# Homo sapiens A8K4K9 ER membrane protein complex subunit 2

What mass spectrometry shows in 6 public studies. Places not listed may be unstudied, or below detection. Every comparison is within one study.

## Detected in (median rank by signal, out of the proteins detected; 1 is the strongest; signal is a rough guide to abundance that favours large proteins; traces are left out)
- hTERT-BJ-5ta fibroblasts — rank 1100 of 2300 (1 study)
- coronary artery smooth muscle cells — rank 1700 of 3600 (2 studies, 1600 to 1700)
- gingival fibroblasts (Homo sapiens with Human alphaherpesvirus 1) — rank 2700 of 5200 (1 study)
- AML cells — rank 3900 of 5700 (1 study)

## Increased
- HSV-1 infection 72 h vs 0 h — human gingival fibroblasts cultured in vitro — 1.5× (n=3)

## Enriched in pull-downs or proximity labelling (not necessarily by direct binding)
- TLR7 probe vs IgG control — streptavidin pull-downs of cell-surface proximity-labelled human MEL562 melanoma cells — 6.9× (n=3)